## Escherichia coli wecC UDP-N-acetyl-D-mannosamine dehydrogenase

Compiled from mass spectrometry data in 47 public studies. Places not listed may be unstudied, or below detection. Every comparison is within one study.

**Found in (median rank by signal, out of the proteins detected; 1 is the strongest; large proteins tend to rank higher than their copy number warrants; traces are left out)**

cultured cells (Escherichia coli with Escherichia virus T7) [#630 of 2700 (1 study)]
cultured cells [#930 of 2000 (38 studies, middle half 710 to 1100)]
cultured cells (Escherichia coli with Eggerthella lenta) [#810 of 1300 (1 study)]
cultured cells (Escherichia coli with Piromyces finnis) [#1000 of 1600 (1 study)]
biofilm [#1300 of 2100 (2 studies, 1100 to 1400)]
cultured cells (Escherichia coli with Escherichia phage hildybeyeler) [#1500 of 2400 (1 study)]

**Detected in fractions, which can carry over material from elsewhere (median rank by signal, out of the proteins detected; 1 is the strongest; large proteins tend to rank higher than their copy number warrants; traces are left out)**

cultured cells, protein aggregates [#680 of 2400 (1 study)]

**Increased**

aerobic vs anaerobic growth, wild type [Escherichia coli K-12 MG1655 cells grown in MOPS glucose minimal medium]: 1.8-fold (n=3)
90 min outgrowth vs stationary phase (0 min) [Escherichia coli K-12 cells growing in LB]: 4.9-fold (n=2)
hfq deletion vs wild type [Escherichia coli K-12 MG1655 cells grown in Gutnick minimal medium and nitrogen-starved for 24 h]: 1.5-fold (n=3)
glucose plus casamino acids vs glucose only, wild type [Escherichia coli BW25113 cells grown in M9 minimal medium]: 1.8-fold (n=3)
glucose plus casamino acids vs glucose only, argR deletion [Escherichia coli BW25113 cells grown in M9 minimal medium]: 1.7-fold (n=3)
glucose plus casamino acids vs glucose only, strain LY177 [Escherichia coli cells grown in M9 minimal medium]: 1.8-fold (n=3)
EPEC-1 infection (2 h) vs uninfected [human SNU-C5 colorectal cancer cells]: 16-fold (n=2)
EPEC-2 infection (2 h) vs uninfected [human SNU-C5 colorectal cancer cells]: 12-fold (n=2)
EPEC-1 TirAA infection (2 h) vs uninfected [human SNU-C5 colorectal cancer cells]: 19-fold (n=2)

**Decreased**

editing-deficient IleRS vs wild-type IleRS, both with clpB deletion and norvaline added [Escherichia coli K-12 cells]: 1.7-fold (n=4)
valine added vs no addition, editing-deficient IleRS with clpB deletion [Escherichia coli K-12 cells]: 1.8-fold (n=4)
norvaline added vs no addition, editing-deficient IleRS with clpB deletion [Escherichia coli K-12 cells]: 2.3-fold (n=4)
valine added vs no addition, editing-deficient IleRS [Escherichia coli K-12 cells]: 1.9-fold (n=4)
norvaline added vs no addition, editing-deficient IleRS [Escherichia coli K-12 cells]: 1.7-fold (n=4)
fur deletion vs wild type, aerobic growth [Escherichia coli K-12 MG1655 cells grown in MOPS glucose minimal medium]: 1.5-fold (n=3)
early stationary phase vs exponential phase [Escherichia coli K-12 DH5α cells grown in M9LB medium]: 1.3-fold (n=3)
sdsR deletion vs wild type [Escherichia coli K-12 MG1655 cells grown in Gutnick minimal medium and nitrogen-starved for 24 h]: 1.4-fold (n=3)
stationary phase (22 h) vs exponential phase (3 h) [Escherichia coli BLR(DE3) cells grown in Luria Bertani broth]: 3.1-fold (n=5)
Resc4 expression vs natural metC expression [soluble fraction of E. coli delta metC cells grown in minimal medium to stationary phase]: 1.7-fold (n=3)